## Homo sapiens Small COPII coat GTPase SAR1B (SAR1B) (entries 1 to 256 of 769)

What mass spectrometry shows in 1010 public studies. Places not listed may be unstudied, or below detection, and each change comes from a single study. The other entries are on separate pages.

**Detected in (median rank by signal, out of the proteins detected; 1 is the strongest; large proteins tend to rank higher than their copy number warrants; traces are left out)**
- MFM223 and MDA-MB-231 cells — #270 of 6900 (1 study)
- lymphoma cell lines — #310 of 9100 (1 study)
- jejunal enterocytes — #260 of 6200 (1 study)
- BJ fibroblasts — #220 of 2500 (1 study)
- hepatocyte spheroids — #260 of 3200 (3 studies, 200 to 840)
- jejunal mucosa — #390 of 6400 (1 study)
- SCaBER cells — #370 of 5400 (1 study)
- SW1463 cells — #490 of 8600 (1 study)
- pluripotent stem cells — #410 of 5600 (1 study)
- NCI-H660 cells — #580 of 9500 (1 study)
- primary hepatocytes — #440 of 4900 (3 studies, 300 to 720)
- type 2 skeletal muscle fibers — #280 of 1900 (1 study)
- liver metastasis — #550 of 7000 (1 study)
- placenta — #360 of 2500 (1 study)
- colon goblet cells — #600 of 6800 (1 study)
- trophectoderm-like cells — #690 of 8600 (1 study)
- cholangiocytes — #640 of 7500 (1 study)
- interventricular septum — #560 of 5400 (1 study)
- EBC-1 cells — #650 of 7100 (1 study)
- head and neck squamous cell carcinoma tumor — #750 of 9200 (1 study)
- Purkinje cells — #460 of 3400 (1 study)
- NCI-H929 cells — #820 of 8500 (1 study)
- SEM cells — #810 of 8100 (1 study)
- type 1 skeletal muscle fibers — #400 of 1900 (1 study)
- HFFF-TERT fibroblasts (Homo sapiens with human cytomegalovirus) — #700 of 5800 (1 study)
- brain — #670 of 5100 (3 studies, 480 to 2200)
- anus — #480 of 2600 (1 study)
- soleus muscle — #660 of 4700 (2 studies, 510 to 810)
- skeletal muscle fibers — #470 of 2200 (7 studies, 300 to 830)
- adrenal medulla — #510 of 2400 (1 study)
- intestinal organoid monolayers (Homo sapiens with microbial community) — #830 of 6300 (1 study)
- sperm — #680 of 4000 (7 studies, 220 to 1500)
- PSN1 cells — #1000 of 8900 (1 study)
- skin organoid epidermis — #910 of 7100 (1 study)
- AC16 cells — #880 of 6500 (2 studies, 610 to 1100)
- neural progenitor cells — #830 of 5700 (5 studies, 560 to 3800)
- ileal surface epithelium — #360 of 1100 (1 study)
- bile — #500 of 2000 (2 studies, 460 to 540)
- seminal vesicle — #480 of 1800 (1 study)
- SK-MEL-2 cells — #920 of 6600 (1 study)
- OVCAR-3 cells — #1100 of 8700 (2 studies, 530 to 1600)
- intestinal epithelial cell monolayers — #850 of 5500 (1 study)
- induced neurons — #1000 of 7600 (3 studies, 530 to 3200)
- hepatocytes — #680 of 3500 (7 studies, 320 to 1400)
- BLM cells — #1000 of 7700 (1 study)
- melanoma — #990 of 7300 (3 studies, 930 to 4900)
- jejunal enteroids — #950 of 6700 (1 study)
- glioma stem cells — #1100 of 8500 (2 studies, 200 to 2000)
- nasal epithelium ALI culture (Homo sapiens with Severe acute respiratory syndrome coronavirus 2) — #780 of 4300 (1 study)
- adipocytes — #730 of 3700 (2 studies, 85 to 1400)
- urothelial cells (Homo sapiens with BK polyomavirus) — #1000 of 7500 (1 study)
- liver — #830 of 4700 (20 studies, middle half 530 to 1100)
- OV81.2 cells — #1000 of 7200 (1 study)
- ileum — #720 of 3500 (1 study)
- skeletal muscle — #560 of 2100 (17 studies, middle half 460 to 710)
- glioblastoma primary cells — #690 of 3200 (1 study)
- LX-2 cells — #1100 of 7300 (2 studies)
- right ventricle myocardium — #640 of 2600 (1 study)
- epithelial cells — #660 of 2900 (1 study)
- Huh1 cells — #950 of 5900 (2 studies, 700 to 1200)
- HEL cells — #930 of 5500 (1 study)
- transplanted colon organoids — #860 of 4700 (1 study)
- thyroid — #570 of 2000 (2 studies, 480 to 660)
- fibroblasts (Homo sapiens with human cytomegalovirus) — #1000 of 6600 (1 study)
- semen — #530 of 1800 (1 study)
- pancreas — #850 of 4500 (5 studies, 510 to 1800)
- BJ-5ta cells — #1000 of 6400 (1 study)
- cultured adipocytes — #990 of 6000 (1 study)
- MCF10A cells — #1100 of 6800 (6 studies, 290 to 1900)
- BEAS-2B cells — #930 of 5100 (2 studies, 900 to 950)
- urothelial cells — #1100 of 7500 (1 study)
- Huh-7 Lunet cells — #670 of 2700 (1 study)
- colorectal cancer organoids — #1000 of 6200 (3 studies, 710 to 2600)
- Panc-1 cells — #1100 of 7200 (4 studies, 360 to 2400)
- duodenum — #510 of 1500 (1 study)
- prostate — #910 of 4700 (2 studies, 310 to 1500)
- nasal epithelium ALI culture — #880 of 4300 (1 study)
- SK-MEL-147 cells — #1200 of 8000 (1 study)
- MEG-01 cells — #1100 of 7300 (2 studies, 980 to 1300)
- renal proximal tubular epithelial cells (Homo sapiens with BK polyomavirus) — #1200 of 7500 (1 study)
- pancreatic islets — #980 of 5200 (2 studies, 760 to 1200)
- liver spheroids — #830 of 3700 (2 studies, 460 to 1200)
- A549-ACE2 cells (Homo sapiens with Severe acute respiratory syndrome-related coronavirus) — #1000 of 5700 (1 study)
- esophagus — #1100 of 5800 (3 studies, 1100 to 3600)
- pelvis — #1100 of 5400 (1 study)
- amnion — #660 of 2100 (1 study)
- lymph node — #650 of 2000 (1 study)
- left ventricle myocardium — #760 of 2700 (2 studies, 620 to 900)
- umbilical vein endothelial cells — #1100 of 5400 (5 studies, 620 to 1800)
- vertebra bone marrow — #1100 of 5400 (1 study)
- cerebral organoids — #1300 of 6800 (5 studies, 710 to 3000)
- organotypic epidermis — #1200 of 6700 (1 study)
- gastric tumor stroma — #600 of 1500 (1 study)
- A549 cells (Homo sapiens with Influenza A virus) — #1400 of 8600 (3 studies, 1000 to 2600)
- HFFF-TERT fibroblasts (Homo sapiens with Human betaherpesvirus 5) — #1300 of 7000 (2 studies, 1100 to 1500)
- renal proximal tubular epithelial cells — #1300 of 7500 (1 study)
- colon organoids — #1100 of 4800 (2 studies, 930 to 1200)
- PNT1A cells — #1100 of 5300 (1 study)
- LN-229 cells — #520 of 1100 (1 study)
- pancreatic cancer cells — #1300 of 7000 (2 studies, 250 to 2400)
- pelvis bone marrow — #1200 of 5500 (1 study)
- vertebra — #1200 of 5700 (1 study)
- A549 cells (Homo sapiens with Severe acute respiratory syndrome coronavirus 2) — #1200 of 5500 (2 studies)
- kidney — #1000 of 3900 (3 studies, 460 to 1500)
- HepAD38 cells — #1100 of 4400 (1 study)
- colorectal tumor — #1300 of 6100 (3 studies, 1200 to 1300)
- prostate cancer organoids — #1400 of 7100 (1 study)
- gastric tumor tissue — #640 of 1500 (1 study)
- bile duct — #1100 of 4600 (1 study)
- articular chondrocytes — #1400 of 7200 (1 study)
- 451Lu cells — #1100 of 4000 (1 study)
- SiHa cells — #650 of 1400 (1 study)
- stem cell-derived islets — #1200 of 4700 (1 study)
- BT-474 cells — #1400 of 6100 (3 studies, 380 to 1600)
- LPS141 cells — #1400 of 6600 (1 study)
- A431/CCKBR cells — #1000 of 3500 (1 study)
- blood neutrophils — #1100 of 4100 (5 studies, 740 to 2500)
- EA.hy926 cells — #1600 of 7900 (2 studies, 1200 to 1900)
- T47D cells — #1400 of 5900 (3 studies, 1400 to 4400)
- gingival epithelial cells — #600 of 1100 (1 study)
- NCI-H1650 cells — #1100 of 3300 (1 study)
- bone marrow mesenchymal progenitor cells — #1100 of 3500 (1 study)
- mural thrombus — #760 of 1700 (1 study)
- myotubes — #1300 of 4800 (1 study)
- liver sinusoidal endothelial cells — #1500 of 6800 (1 study)
- infrarenal aorta — #890 of 2300 (1 study)
- hepatic stellate cells — #1500 of 6400 (1 study)
- adrenal gland — #1500 of 6300 (3 studies, 560 to 1900)
- microglia — #1600 of 7200 (1 study)
- enteroids — #1500 of 6300 (1 study)
- bone marrow reticulocytes — #810 of 1700 (1 study)
- JJN-3 cells — #1800 of 8400 (1 study)
- pancreatic stellate cells — #1300 of 4200 (1 study)
- BT-549 cells — #1200 of 4100 (2 studies, 910 to 1600)
- HEK293 Flp-In cells — #1800 of 8400 (1 study)
- NB1 cells — #1800 of 8300 (2 studies, 370 to 3200)
- pancreatic β-like cell spheroids — #960 of 2400 (1 study)
- iPSC-derived cardiomyocytes — #1600 of 6200 (5 studies, 670 to 3600)
- muscle-tendon tissue — #1100 of 3000 (1 study)
- subcutaneous adipose tissue — #1200 of 3900 (3 studies, 400 to 1800)
- Jurkat cells — #1600 of 6500 (11 studies, middle half 1300 to 2600)
- blood — #1200 of 3400 (1 study)
- iPS cells — #1700 of 7100 (2 studies, 530 to 2900)
- intestine — #940 of 2200 (1 study)
- iPSC-derived macrophages — #1500 of 5300 (3 studies, 610 to 2800)
- BE(2)-C cells — #1500 of 5400 (2 studies, 1400 to 1600)
- colon mucosa — #1300 of 3700 (4 studies, 1100 to 2400)
- LN-18 cells — #970 of 2300 (1 study)
- H1299 cells — #1800 of 7500 (2 studies)
- H4 cells — #1500 of 5100 (1 study)
- MOLM-13 cells — #1800 of 7600 (2 studies, 410 to 3200)
- tonsil — #1200 of 3600 (2 studies, 850 to 1600)
- HFF-1 cells — #1400 of 4700 (4 studies, 370 to 1900)
- KM12L4a cells — #1600 of 5600 (1 study)
- induced hepatocytes — #1600 of 5900 (1 study)
- CD4+ CAR-T cells — #1500 of 5100 (1 study)
- Calu-3 cells — #1800 of 7400 (2 studies, 1000 to 2600)
- MAST109 cells — #2000 of 8700 (1 study)
- NCI-H1975 cells — #1600 of 5500 (2 studies, 1300 to 1900)
- A549 cells — #1700 of 6900 (21 studies, middle half 1400 to 2600)
- Calu-3 cells (Homo sapiens with Severe acute respiratory syndrome coronavirus 2) — #1800 of 7400 (4 studies, 680 to 4500)
- Mast97 cells — #2000 of 8700 (1 study)
- HMEC-1 cells — #1200 of 3300 (1 study)
- brainstem — #1300 of 4000 (1 study)
- RD cells — #1900 of 7700 (2 studies, 310 to 3400)
- OE33 cells — #1300 of 3700 (1 study)
- monocyte-derived macrophages — #1500 of 5000 (8 studies, middle half 1200 to 1700)
- QH cells — #1300 of 3500 (1 study)
- circulating osteoprogenitor cells — #1100 of 2900 (1 study)
- platelets — #1300 of 3500 (5 studies, 350 to 1600)
- ERα-CALUX cells — #1500 of 4700 (1 study)
- pancreatic cancer cell lines — #1300 of 3500 (1 study)
- exocrine pancreas — #1600 of 5800 (2 studies, 1200 to 2100)
- U-87 MG cells — #1900 of 7400 (3 studies, 1600 to 2100)
- tear fluid — #1200 of 3100 (4 studies, 570 to 1900)
- iPSC-derived midbrain dopaminergic neurons — #1800 of 6800 (2 studies, 860 to 2700)
- patient-derived glioblastoma cells — #1400 of 4100 (1 study)
- patient-derived tumoroids — #1800 of 6600 (1 study)
- BeWo b30 cells — #1400 of 4000 (1 study)
- MelJuSo cells — #1600 of 5000 (2 studies, 940 to 2200)
- endothelial colony forming cells — #2000 of 8300 (1 study)
- liver endothelial cells — #2000 of 8400 (1 study)
- LGG275 astrocytoma cells — #1600 of 5300 (1 study)
- MIA PaCa-2 cells — #1700 of 6100 (9 studies, middle half 980 to 2700)
- OV231 cells — #1900 of 7200 (1 study)
- HepaRG cells — #1100 of 2200 (3 studies, 870 to 1200)
- SK-MEL-239 cells — #1500 of 4700 (1 study)
- brain endothelial cells — #2100 of 8500 (1 study)
- glioblastoma cells — #1900 of 7200 (3 studies, 1700 to 3800)
- PC-3 cells — #1900 of 7200 (6 studies, 320 to 3000)
- WM239A cells — #1900 of 7200 (1 study)
- substantia nigra — #1700 of 5200 (1 study)
- SW1990 cells — #1900 of 7000 (1 study)
- HepG2 cells — #1800 of 6200 (19 studies, middle half 1200 to 2100)
- lung — #1800 of 5800 (5 studies, 860 to 2300)
- adipose-derived stem cells — #1300 of 3100 (1 study)
- hippocampus — #1600 of 4800 (1 study)
- blood outgrowth endothelial cells — #2100 of 8300 (1 study)
- kidney endothelial cells — #2100 of 8500 (1 study)
- skull — #1700 of 5100 (1 study)
- MNT-1 cells — #1800 of 5800 (2 studies, 1100 to 2400)
- temporal cortex — #1500 of 4300 (1 study)
- iPSC-derived myoblasts — #1800 of 5700 (1 study)
- paraganglioma — #1400 of 3500 (1 study)
- synovial fibroblasts — #1800 of 6000 (1 study)
- brown adipocytes — #1300 of 3100 (1 study)
- LS1034 cells — #2100 of 7900 (1 study)
- HMy2.C1R cells — #2100 of 7700 (1 study)
- WPMY-1 cells — #1300 of 3100 (1 study)
- MCF-7 cells — #1600 of 4600 (31 studies, middle half 880 to 2100)
- LNCaP cells — #1900 of 6100 (6 studies, 450 to 3000)
- QBI-293 cells — #2000 of 7000 (1 study)
- TT cells — #2100 of 8100 (1 study)
- Burkitt lymphoma tumor — #1700 of 4900 (1 study)
- NCI-H2030 cells — #1800 of 5600 (2 studies)
- hTERT RPE-1 cells — #2100 of 7800 (2 studies, 970 to 3300)
- colon — #1600 of 4300 (6 studies, 850 to 1800)
- urinary bladder — #1300 of 3100 (2 studies, 890 to 1800)
- bone marrow mesenchymal stromal cells — #1700 of 4800 (2 studies)
- Huh7 xenograft tumor (Homo sapiens with Mus musculus) — #1600 of 4400 (1 study)
- 22Rv1 cells — #1900 of 6000 (5 studies, 1300 to 3400)
- Tig120 fibroblasts — #1400 of 3500 (1 study)
- lung endothelial cells — #2200 of 8500 (1 study)
- LM3 cells — #1800 of 5300 (1 study)
- skin fibroblasts — #1600 of 4500 (4 studies, 1500 to 1700)
- LS174T cells — #1700 of 4700 (2 studies, 1600 to 1800)
- KCNR cells — #2300 of 8700 (1 study)
- CD4+ T cells — #2200 of 7700 (2 studies, 470 to 3800)
- kidney cortex — #1700 of 4600 (2 studies, 1500 to 1800)
- C-33 A cells — #910 of 1400 (1 study)
- right atrial appendage — #1500 of 3900 (1 study)
- stratum corneum — #1500 of 3500 (1 study)
- RPMI-8226 cells — #1900 of 6200 (2 studies, 1200 to 2700)
- visceral adipose tissue — #1200 of 2400 (2 studies)
- K562 cells — #1900 of 6200 (20 studies, middle half 1400 to 3100)
- HT-29 cells — #2100 of 7500 (5 studies, 590 to 3500)
- breast tumor — #1600 of 4400 (6 studies, 820 to 2800)
- A431 cells — #1900 of 6200 (4 studies, 1100 to 3100)
- olfactory mucosa — #1400 of 3300 (1 study)
- myocardium — #1300 of 2800 (1 study)
- pancreatic tumor — #2300 of 8200 (2 studies, 1600 to 3000)
- HEK293 cells — #1900 of 6000 (40 studies, middle half 1300 to 2600)
- HEK293T cells (Homo sapiens with Severe acute respiratory syndrome coronavirus 2) — #1800 of 5200 (1 study)
- Ramos cells — #1900 of 5500 (4 studies, 1500 to 2200)
- A549 cells (Homo sapiens with Influenza B virus) — #1800 of 5300 (1 study)
- placenta barrier model — #2100 of 7000 (1 study)
- HEK293T cells — #2000 of 6000 (34 studies, middle half 1100 to 2700)
- granulosa cells — #1600 of 4000 (4 studies, 900 to 4000)
- endometrium — #1600 of 4000 (1 study)
- meibomian gland carcinoma cells — #1600 of 3800 (1 study)
- SeAx cells — #1500 of 3500 (1 study)
- kidney tubulointerstitium — #2100 of 6800 (1 study)
- iPSC-derived neurons — #2100 of 6900 (5 studies, 440 to 5000)
- MKN45 cells — #1300 of 2400 (1 study)
- ovarian tumor — #2200 of 7300 (3 studies, 1200 to 3100)
- bronchial epithelial cells — #1700 of 4600 (2 studies, 1400 to 2000)